Homo sapiens SYCE1 Synaptonemal complex central element protein 1 [Q8N0S2]

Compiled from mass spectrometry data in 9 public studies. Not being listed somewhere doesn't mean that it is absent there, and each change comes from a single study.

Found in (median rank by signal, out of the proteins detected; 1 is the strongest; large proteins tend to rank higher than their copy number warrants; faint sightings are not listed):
  testis [#1400 of 5700 (1 study)]
  T-ALL cells [#4500 of 7500 (1 study)]
  BT-20 cells [#5000 of 8100 (1 study)]
  Ramos cells [#4700 of 6800 (1 study)]
  cultured cancer cells [#5300 of 8300 (1 study)]

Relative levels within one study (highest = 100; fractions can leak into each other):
  BT-20 cells 100, HCC1419 cells 27, HCC1143 cells 23, HCC38 cells 21, down to MCF7 cells 18

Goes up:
  Torin vs DMSO, in cultured human cells (FamC set): 1.3-fold (n=4)

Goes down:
  Torin plus ATR inhibitor vs Torin alone, in cultured human cells (FamC set): 1.4-fold (n=4)
  32 °C vs 37 °C in non-silencing control cells, in human U-2 OS osteosarcoma cells: quantified only in control 37 °C (n=4)
  32 °C vs 37 °C in CPSF6 knockdown cells, in human U-2 OS osteosarcoma cells: quantified only in CPSF6 KD 37 °C (n=4)

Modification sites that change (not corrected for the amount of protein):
  S340 phosphorylation (Q8N0S2): MRTX1257 (24 h) vs DMSO, in human NCI-H358 lung cancer cells: 1.6-fold lower (n=4)